== Os01g0565600 protein (P0697C12.21-1), Oryza sativa ==

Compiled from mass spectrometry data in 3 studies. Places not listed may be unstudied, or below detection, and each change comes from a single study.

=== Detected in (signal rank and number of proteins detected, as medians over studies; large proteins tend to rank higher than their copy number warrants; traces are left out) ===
* seedling; #2000 of 4200 (1 study)
* leaf; #3500 of 7700 (2 studies, 3200 to 3800)

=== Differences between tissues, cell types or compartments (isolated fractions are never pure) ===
* seed vs leaf — Oryza sativa — 2.1× lower (n=3)